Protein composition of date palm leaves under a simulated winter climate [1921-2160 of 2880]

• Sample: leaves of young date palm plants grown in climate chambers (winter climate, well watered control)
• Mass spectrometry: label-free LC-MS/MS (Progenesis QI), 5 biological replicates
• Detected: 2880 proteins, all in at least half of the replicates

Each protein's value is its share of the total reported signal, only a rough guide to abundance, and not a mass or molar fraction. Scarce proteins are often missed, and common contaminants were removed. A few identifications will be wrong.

rank	id	name	share (ppm)
1921	XP_008784306.1	12-oxophytodienoate reductase 7	11
1922	XP_008808867.1	4-coumarate--CoA ligase-like 1	11
1923	XP_008808243.1	eukaryotic translation initiation factor 5B-like	11
1924	XP_008785444.1	uncharacterized protein LOC103704070	11
1925	XP_008781535.1	protein disulfide isomerase-like 5-2	11
1926	XP_008810438.2	pyrophosphate--fructose 6-phosphate 1-phosphotransferase subunit beta 1-like	11
1927	XP_017700359.1	cytochrome P450 89A2-like	11
1928	XP_008776162.1	heat shock protein 81-1	11
1929	XP_008782651.1	nardilysin-like isoform X1	11
1930	XP_008782549.1	thioredoxin-like 2, chloroplastic isoform X1	11
1931	XP_008800295.1	germin-like protein 5-1	11
1932	XP_008784900.1	uncharacterized protein LOC103703730	11
1933	XP_008797831.1	KH domain-containing protein HEN4-like isoform X1	11
1934	XP_008793249.1	nucleosome assembly protein 1	11
1935	XP_008780978.1	chorismate mutase 3, chloroplastic	11
1936	XP_008794618.1	small ubiquitin-related modifier 1-like	11
1937	XP_008796958.1	isocitrate dehydrogenase	11
1938	XP_008808061.1	40S ribosomal protein S9-2-like, partial	11
1939	XP_008790700.1	aspartokinase 2, chloroplastic-like	11
1940	XP_008802786.1	tyrosine--tRNA ligase 1, cytoplasmic	11
1941	XP_008777424.1	phosphoglucan, water dikinase, chloroplastic-like	11
1942	XP_008793346.1	transcription factor Pur-alpha 1-like	11
1943	XP_008812552.1	probable aldo-keto reductase 1	11
1944	XP_008794530.1	glycine-rich RNA-binding protein 4, mitochondrial isoform X1	11
1945	XP_008782652.1	uncharacterized aarF domain-containing protein kinase At1g79600, chloroplastic	11
1946	XP_008800103.1	uncharacterized protein LOC103714586	11
1947	XP_008803310.1	4-hydroxy-tetrahydrodipicolinate synthase, chloroplastic-like	11
1948	XP_008791683.1	probable plastid-lipid-associated protein 10, chloroplastic isoform X1	11
1949	XP_008797337.1	photosystem II D1 precursor processing protein PSB27-H2, chloroplastic isoform X1	11
1950	XP_008802642.1	alpha-N-acetylglucosaminidase isoform X1	11
1951	XP_008798136.1	UDP-sugar pyrophosphorylase	11
1952	XP_008786421.1	cytochrome c-like	11
1953	XP_008778236.1	UDP-D-apiose/UDP-D-xylose synthase 2	11
1954	XP_008802204.1	50S ribosomal protein L29, chloroplastic-like	11
1955	XP_017695968.1	probable cinnamyl alcohol dehydrogenase 9	11
1956	XP_008802541.1	perakine reductase-like	11
1957	XP_008812842.1	nudix hydrolase 14, chloroplastic isoform X1	10
1958	XP_008790499.1	pyruvate dehydrogenase (acetyl-transferring) kinase, mitochondrial-like	10
1959	XP_017700643.1	ubiquitin fusion degradation protein 1 homolog isoform X2	10
1960	XP_008780848.1	proline synthase co-transcribed bacterial homolog protein	10
1961	XP_008801564.1	ubiquitin carboxyl-terminal hydrolase 2-like	10
1962	XP_008777855.2	1-(5-phosphoribosyl)-5-[(5-phosphoribosylamino)methylideneamino] imidazole-4-carboxamide isomerase, chloroplastic, partial	10
1963	XP_008807865.1	uncharacterized protein LOC103720099 isoform X1	10
1964	XP_008811208.1	actin-related protein 4	10
1965	XP_008778953.1	5-methyltetrahydropteroyltriglutamate--homocysteine methyltransferase 1	10
1966	XP_008800260.1	bifunctional dethiobiotin synthetase/7,8-diamino-pelargonic acid aminotransferase, mitochondrial isoform X1	10
1967	XP_008781393.1	transcription factor VIP1	10
1968	XP_008787050.1	plant UBX domain-containing protein 4-like	10
1969	XP_008782756.1	uncharacterized protein LOC103702200	10
1970	XP_008781746.1	probable plastid-lipid-associated protein 8, chloroplastic	10
1971	XP_008782546.1	translation machinery-associated protein 22	10
1972	XP_008797290.1	uncharacterized protein LOC103712526 isoform X1	10
1973	XP_008788072.1	diphosphomevalonate decarboxylase MVD2-like	10
1974	XP_008792923.1	eukaryotic translation initiation factor 6-2	10
1975	XP_008805047.1	NADH dehydrogenase [ubiquinone] 1 beta subcomplex subunit 7	10
1976	XP_008803861.1	diacylglycerol kinase 5-like isoform X2	10
1977	XP_008784796.1	proteasome subunit beta type-3	10
1978	XP_008779936.1	anthranilate synthase alpha subunit 1, chloroplastic-like, partial	10
1979	XP_008799597.1	UDP-glucose 4-epimerase GEPI48	10
1980	XP_008779688.1	uncharacterized protein LOC103699445	10
1981	XP_008797893.1	uncharacterized protein LOC103712949	10
1982	XP_008775626.1	small ubiquitin-related modifier 2-like	10
1983	XP_008812679.1	30S ribosomal protein S10, chloroplastic-like	10
1984	XP_008805629.1	uroporphyrinogen decarboxylase 1, chloroplastic isoform X1	10
1985	XP_008777375.1	D-xylose-proton symporter-like 3, chloroplastic	10
1986	XP_008808003.2	LOW QUALITY PROTEIN: nitronate monooxygenase	10
1987	XP_008793996.1	purple acid phosphatase 2-like	10
1988	XP_008791118.1	protein BONZAI 1-like	10
1989	XP_008789958.1	spermatogenesis-associated protein 20	9.9
1990	XP_008783211.1	protein TSS	9.9
1991	XP_008810340.1	aminoacyl tRNA synthase complex-interacting multifunctional protein 1	9.9
1992	XP_008797699.1	heterogeneous nuclear ribonucleoprotein R-like	9.9
1993	XP_008812246.1	polyadenylate-binding protein RBP47B'	9.8
1994	XP_008812074.1	14-3-3-like protein D isoform X1	9.8
1995	XP_008808771.1	inactive protein RESTRICTED TEV MOVEMENT 2-like	9.8
1996	XP_008795164.1	serine--tRNA ligase, chloroplastic/mitochondrial isoform X1	9.8
1997	XP_008782908.1	glycerophosphodiester phosphodiesterase GDPDL3-like	9.7
1998	XP_008784494.1	cell division cycle protein 48 homolog	9.7
1999	XP_008804277.1	serine/threonine protein phosphatase 2A regulatory subunit B''beta-like isoform X1	9.7
2000	XP_008805747.1	5'-nucleotidase SurE	9.7
2001	XP_008792701.1	probable N-acetyl-gamma-glutamyl-phosphate reductase, chloroplastic	9.7
2002	XP_008776870.1	zinc finger BED domain-containing protein RICESLEEPER 2-like	9.6
2003	XP_008787994.1	60S ribosomal protein L24-like	9.6
2004	XP_008794748.1	DNA damage-inducible protein 1	9.6
2005	XP_008783320.1	proteasome subunit alpha type-5-like	9.6
2006	XP_008795095.1	valine--tRNA ligase, mitochondrial 1 isoform X1	9.6
2007	XP_008800526.1	uncharacterized protein LOC103714869	9.6
2008	XP_008812340.1	COP9 signalosome complex subunit 3	9.6
2009	XP_008784005.1	ATPase GET3-like	9.6
2010	XP_008795140.1	probable carboxylesterase 2	9.6
2011	XP_008776756.1	uncharacterized protein LOC103696815	9.6
2012	XP_008782165.1	ras-related protein Rab11D-like	9.5
2013	XP_008792373.1	neutral ceramidase-like	9.5
2014	XP_008810554.1	protein FLX-like 1	9.5
2015	XP_008792003.1	ras-related protein RABB1c-like	9.5
2016	XP_008786886.1	uncharacterized protein LOC103705067 isoform X1	9.5
2017	XP_008806742.1	protein EXPORTIN 1A	9.4
2018	XP_008812847.1	alpha-L-fucosidase 1-like	9.4
2019	XP_008794963.1	flowering time control protein FCA-like isoform X1	9.4
2020	XP_008800067.1	glycerol-3-phosphate acyltransferase, chloroplastic	9.4
2021	XP_008804816.1	uncharacterized protein LOC103717990	9.4
2022	XP_008802791.1	non-specific phospholipase C1	9.4
2023	XP_008786188.1	coatomer subunit beta'-1-like isoform X1	9.4
2024	XP_008784810.1	homeobox protein knotted-1-like 13 isoform X1	9.4
2025	XP_008802617.1	ATP-dependent 6-phosphofructokinase 5, chloroplastic-like	9.3
2026	XP_008780998.1	26S proteasome non-ATPase regulatory subunit 4 homolog	9.3
2027	XP_008781518.1	calcium-dependent protein kinase SK5-like	9.3
2028	XP_008791763.1	ATP-dependent (S)-NAD(P)H-hydrate dehydratase	9.3
2029	XP_008791420.1	zinc finger CCCH domain-containing protein 8-like	9.3
2030	XP_008808799.1	maltose excess protein 1-like, chloroplastic	9.3
2031	XP_008786066.1	RNA-binding protein 47-like	9.2
2032	XP_008812502.1	uncharacterized protein LOC103723385	9.2
2033	XP_008786446.1	uncharacterized protein LOC103704787 isoform X1	9.1
2034	XP_008807466.1	eukaryotic translation initiation factor 4B1-like	9.1
2035	XP_008810508.1	calcium-transporting ATPase 1, endoplasmic reticulum-type-like	9.1
2036	XP_008813242.1	receptor-like protein kinase FERONIA	9.1
2037	XP_008784675.1	tobamovirus multiplication protein 2A-like	9.1
2038	XP_008800141.1	jasmonic acid-amido synthetase JAR1-like	9.1
2039	XP_008807392.1	bifunctional epoxide hydrolase 2-like	9.1
2040	XP_008791453.1	girdin	9
2041	XP_017699302.1	RNA-binding protein FUS-like isoform X1	9
2042	XP_008803016.1	uncharacterized protein LOC103716691	9
2043	XP_008784892.1	ornithine aminotransferase, mitochondrial-like	9
2044	XP_008803235.1	threonine synthase, chloroplastic-like	9
2045	XP_008775403.1	chitin elicitor-binding protein-like	9
2046	XP_008783178.1	soluble starch synthase 1, chloroplastic/amyloplastic isoform X1	9
2047	XP_008812865.1	guanosine nucleotide diphosphate dissociation inhibitor 1-like	8.9
2048	XP_008775633.1	UDP-glucose 6-dehydrogenase 5	8.9
2049	XP_008793686.1	protein IN2-1 homolog B-like isoform X1	8.9
2050	XP_008806026.1	soluble inorganic pyrophosphatase-like	8.8
2051	XP_008796615.1	uncharacterized protein LOC103712024	8.8
2052	XP_008805252.1	UPF0051 protein in atpA 3'region-like	8.8
2053	XP_008801948.1	phenylalanine--tRNA ligase beta subunit, cytoplasmic	8.8
2054	XP_008786106.1	nuclear ubiquitous casein and cyclin-dependent kinase substrate 1-like isoform X1	8.8
2055	XP_008802709.1	phytochrome-associated serine/threonine-protein phosphatase-like	8.7
2056	XP_008786288.1	eukaryotic translation initiation factor 3 subunit B-like	8.7
2057	XP_008786175.1	peptide methionine sulfoxide reductase A4, chloroplastic-like	8.7
2058	XP_008777030.1	3-isopropylmalate dehydratase small subunit 3-like	8.7
2059	XP_008782184.1	pyridoxine/pyridoxamine 5'-phosphate oxidase 1, chloroplastic	8.7
2060	XP_008781795.1	60S ribosomal protein L7-2-like	8.6
2061	XP_008800459.1	peroxisomal (S)-2-hydroxy-acid oxidase GLO4-like	8.6
2062	XP_008786311.1	acetylornithine deacetylase	8.6
2063	XP_017697367.1	ATP synthase subunit d, mitochondrial-like	8.6
2064	XP_008783494.1	vacuolar protein sorting-associated protein 27	8.6
2065	XP_008802886.1	adenylate kinase, chloroplastic-like isoform X1	8.6
2066	XP_008777672.1	vacuolar protein sorting-associated protein 8 homolog	8.6
2067	XP_008797756.1	uncharacterized protein LOC103712852	8.6
2068	XP_008777914.1	uncharacterized protein LOC103697768, partial	8.5
2069	XP_017702146.1	obg-like ATPase 1	8.5
2070	XP_008786139.2	sulfite reductase [ferredoxin], chloroplastic-like	8.5
2071	XP_008789114.1	probable acyl-activating enzyme 18, peroxisomal isoform X1	8.5
2072	XP_017698400.1	serine carboxypeptidase-like 1	8.4
2073	XP_008786685.1	dolichyl-diphosphooligosaccharide--protein glycosyltransferase subunit 1A	8.4
2074	XP_008792623.1	protein HGV2 isoform X1	8.4
2075	XP_008775408.1	pyruvate decarboxylase 1	8.4
2076	XP_008781149.1	probable enoyl-CoA hydratase 1, peroxisomal	8.3
2077	XP_008781436.1	abscisic stress-ripening protein 1-like	8.3
2078	XP_008809212.1	ATPase family AAA domain-containing protein 3-like	8.3
2079	XP_008782813.1	oligouridylate-binding protein 1B-like isoform X1	8.3
2080	XP_008779034.2	ATP-dependent 6-phosphofructokinase 2-like, partial	8.3
2081	XP_008795681.1	methylcrotonoyl-CoA carboxylase subunit alpha, mitochondrial isoform X1	8.3
2082	XP_008808014.1	uncharacterized protein LOC103720192 isoform X1	8.3
2083	XP_008799515.1	methylthioribose kinase-like	8.2
2084	XP_008799459.1	7-deoxyloganetin glucosyltransferase-like isoform X1	8.2
2085	XP_008779641.1	chlorophyll a-b binding protein of LHCII type 1-like	8.2
2086	XP_008810254.1	phytoene dehydrogenase, chloroplastic/chromoplastic	8.2
2087	XP_008789456.1	60S ribosomal protein L18a-2	8.2
2088	XP_008790947.1	mitochondrial Rho GTPase 1	8.2
2089	XP_008794655.1	protein TIC 22-like, chloroplastic	8.2
2090	XP_008808907.1	phospholipase A-2-activating protein-like isoform X3	8.2
2091	XP_008810384.1	pentatricopeptide repeat-containing protein At2g15690	8.1
2092	XP_008793238.1	ent-kaurene oxidase 2-like	8.1
2093	XP_008791422.1	splicing factor SF3a60 homolog	8.1
2094	XP_008787920.1	uncharacterized protein At1g26090, chloroplastic	8.1
2095	XP_008781818.1	villin-4-like	8.1
2096	XP_008799658.1	eukaryotic translation initiation factor 5A-2-like	8.1
2097	XP_008784560.1	peroxidase 3-like	8.1
2098	XP_017698369.1	probable monogalactosyldiacylglycerol synthase 1, chloroplastic	8
2099	XP_008811745.1	cytochrome b5-like	8
2100	XP_008794124.1	protein phosphatase 1 regulatory subunit pprA-like	8
2101	XP_008795023.1	histone H2B.11-like	8
2102	XP_008798483.1	cytochrome b561 and DOMON domain-containing protein At5g47530-like	8
2103	XP_008788417.1	26S proteasome non-ATPase regulatory subunit 4 homolog isoform X1	8
2104	XP_008779265.1	mediator of RNA polymerase II transcription subunit 36a-like	8
2105	XP_008784499.1	serine carboxypeptidase-like	7.9
2106	XP_008809020.1	methanol O-anthraniloyltransferase-like	7.9
2107	XP_008807013.1	heat shock protein 90-5, chloroplastic-like	7.9
2108	XP_008795923.1	pantothenate kinase 2-like isoform X2	7.8
2109	XP_008812186.1	uncharacterized protein LOC103723143	7.8
2110	XP_017701996.1	uridine 5'-monophosphate synthase-like	7.7
2111	XP_008808147.1	very-long-chain 3-oxoacyl-CoA reductase 1-like	7.7
2112	XP_008812591.1	galactinol synthase 1-like	7.6
2113	XP_008793627.1	universal stress protein PHOS34-like	7.6
2114	XP_008791553.1	ubiquitin-like protein 5	7.6
2115	XP_008810214.1	peroxisomal fatty acid beta-oxidation multifunctional protein MFP2	7.6
2116	XP_008796103.1	T-complex protein 1 subunit alpha	7.6
2117	XP_008791537.1	60S ribosomal protein L12-3	7.6
2118	XP_017702129.1	THO complex subunit 4A-like	7.5
2119	XP_008810613.1	triosephosphate isomerase, cytosolic	7.5
2120	XP_008811638.1	protein DEK-like	7.5
2121	XP_008788187.1	trigger factor-like	7.5
2122	XP_008810245.1	NAD(P)H dehydrogenase (quinone) FQR1-like	7.4
2123	XP_008795025.1	protein SGT1 homolog	7.4
2124	XP_008781072.2	LOW QUALITY PROTEIN: cell division cycle and apoptosis regulator protein 1	7.4
2125	XP_017699794.1	26S proteasome non-ATPase regulatory subunit 2 homolog A-like	7.4
2126	XP_008796751.1	NAD-dependent malic enzyme 59 kDa isoform, mitochondrial isoform X1	7.4
2127	XP_008788085.1	ras-related protein RABE1c	7.4
2128	XP_008794187.1	remorin-like isoform X2	7.3
2129	XP_008793655.1	glutathione synthetase, chloroplastic-like isoform X1	7.3
2130	XP_008812528.1	lon protease homolog, mitochondrial-like isoform X1	7.3
2131	XP_008809196.1	eukaryotic translation initiation factor 3 subunit A-like	7.3
2132	XP_017699111.1	eukaryotic translation initiation factor-like	7.2
2133	XP_008786281.1	GTP-binding protein YPTM2-like	7.2
2134	XP_008784390.1	glutathionyl-hydroquinone reductase YqjG-like isoform X1	7.2
2135	XP_008795859.1	E3 ubiquitin-protein ligase KEG-like	7.2
2136	XP_008781591.1	aspartic proteinase Asp1-like	7.2
2137	XP_008812600.1	ABC transporter C family member 14-like	7.2
2138	XP_008811659.1	LOW QUALITY PROTEIN: 40S ribosomal protein S3a-like	7.2
2139	XP_017698485.1	eukaryotic translation initiation factor 5B-like	7.1
2140	XP_008781205.1	S-adenosylmethionine synthase	7.1
2141	XP_008787455.1	ras-related protein RABE1c-like	7.1
2142	XP_008796172.1	elongation factor 1-beta-like	7.1
2143	XP_008775164.1	vesicle-fusing ATPase-like isoform X1	7.1
2144	XP_008809408.1	protein LOW PSII ACCUMULATION 1, chloroplastic isoform X1	7.1
2145	XP_008794111.1	probable ubiquitin conjugation factor E4	7.1
2146	XP_008791828.1	2-alkenal reductase (NADP(+)-dependent)-like	7.1
2147	XP_008810423.1	lipid transfer-like protein VAS	7
2148	XP_008805147.1	60S ribosomal protein L13a-2-like	7
2149	XP_008778225.1	beta-glucosidase 12-like isoform X1	7
2150	XP_008807907.1	preprotein translocase subunit SECE1	7
2151	XP_008783558.1	peptidyl-prolyl cis-trans isomerase NIMA-interacting 4	7
2152	XP_008810473.1	uncharacterized protein LOC103721879	7
2153	XP_008789313.1	eukaryotic translation initiation factor 2 subunit alpha-like	7
2154	XP_008812743.1	beta-adaptin-like protein C	7
2155	XP_008778812.1	70 kDa peptidyl-prolyl isomerase-like isoform X1	7
2156	XP_008801773.1	dihydrolipoyllysine-residue acetyltransferase component 2 of pyruvate dehydrogenase complex, mitochondrial-like	7
2157	XP_008778972.1	18.1 kDa class I heat shock protein-like	6.9
2158	XP_008790757.1	nuclear transport factor 2	6.9
2159	XP_008802828.1	probable plastid-lipid-associated protein 11	6.9
2160	XP_008811391.1	stomatin-like protein 2, mitochondrial	6.9